== NPP1 (Ectonucleotide pyrophosphatase/phosphodiesterase 1) in Saccharomyces cerevisiae ==

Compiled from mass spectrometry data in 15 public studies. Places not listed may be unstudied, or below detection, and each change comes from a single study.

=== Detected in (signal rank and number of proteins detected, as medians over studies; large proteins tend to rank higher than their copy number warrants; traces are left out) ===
  cultured cells [no. 2500 of 3900 (11 studies, middle half 2100 to 2800)]

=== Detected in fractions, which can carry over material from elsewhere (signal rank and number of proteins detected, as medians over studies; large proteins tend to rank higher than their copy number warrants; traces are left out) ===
  cultured cells, 24,000 g pellet [no. 870 of 3400 (1 study)]
  cultured cells, 12,000 g pellet [no. 1000 of 3600 (1 study)]

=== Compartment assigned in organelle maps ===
  Golgi apparatus [yeast cells]

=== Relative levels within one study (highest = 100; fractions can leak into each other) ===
  fractions of cultured cells: 24,000 g pellet 100, 12,000 g pellet 88, 6,000 g pellet 41, 78,000 g pellet 33, down to 3,000 g pellet 26

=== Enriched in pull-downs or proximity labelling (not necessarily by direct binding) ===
  anti-ALFA pull-downs from Saccharomyces cerevisiae cells | ALFA-tagged Lcb1 pull-down vs untagged control pull-down | 3.5x (n=3)
  anti-ALFA pull-downs from Saccharomyces cerevisiae cells | ALFA-tagged Lcb1 lacking transmembrane helix 1 pull-down vs untagged control pull-down | 8.1x (n=3)